## Saccharomyces cerevisiae MRPL16 Large ribosomal subunit protein uL16m

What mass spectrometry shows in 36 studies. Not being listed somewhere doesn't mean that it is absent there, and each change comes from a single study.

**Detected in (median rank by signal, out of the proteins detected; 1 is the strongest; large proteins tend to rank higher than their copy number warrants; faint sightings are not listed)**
- cultured cells: #2000 of 3800 (26 studies, middle half 1400 to 2300)

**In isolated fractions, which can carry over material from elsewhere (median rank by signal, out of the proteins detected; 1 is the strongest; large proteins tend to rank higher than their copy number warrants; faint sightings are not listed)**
- cultured cells, mitochondria: #420 of 2800 (3 studies, 390 to 640)
- cultured cells, nucleus: #850 of 3300 (1 study)
- cultured cells, 3,000 g pellet: #980 of 3900 (1 study)
- cultured cells, 1,000 g pellet: #1000 of 3900 (1 study)
- cultured cells, chromatin: #1000 of 4000 (1 study)

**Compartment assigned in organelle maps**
- mitochondrion: yeast cells

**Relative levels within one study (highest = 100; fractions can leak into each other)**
- fractions of cultured cells: crude membranes 100, carbonate-washed membranes 52, whole 46, ER membranes, Rtn1 immunoisolation 41
- fractions of cultured cells: 3,000 g pellet 100, 1,000 g pellet 80, 6,000 g pellet 27

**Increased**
- ethanol vs glucose as carbon source, wild type [Saccharomyces cerevisiae cells]: 1.9x (n=4)

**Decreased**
- 2 h recovery vs YPE growth, wild type [Saccharomyces cerevisiae cells]: 1.7x (n=3)
- 10 h vs 0 h in sporulation medium [diploid SK1 budding yeast cells]: 1.7x (n=3)

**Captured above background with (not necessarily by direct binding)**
- telomeric DNA bait vs control DNA bait pull-down [pull-downs with DNA baits from soluble protein extracts of telomerase-negative (tlc1) Saccharomyces cerevisiae cells at senescence]: 5.1x (n=4)
- Prp43-TAP pull-down vs untagged control pull-down [TAP pull-downs from Saccharomyces cerevisiae BY4741 cells grown in YPD]: 90x (n=4)
- FLAG-tagged Jlp2 pull-down vs HA-tagged Jlp2 control [anti-FLAG pull-downs from Saccharomyces cerevisiae cells]: 41x (n=4)
- DestniID-Odc1 proximity labeling vs empty-vector control [streptavidin pull-downs of desthiobiotin-labeled proteins from Saccharomyces cerevisiae cells]: quantified only in DestniID-Odc1 (n=3)
- Phb2-FLAG pull-down vs untagged wild-type control, LDS elution [anti-FLAG pull-downs from lysed mitochondria of Saccharomyces cerevisiae]: 5.4x (n=3)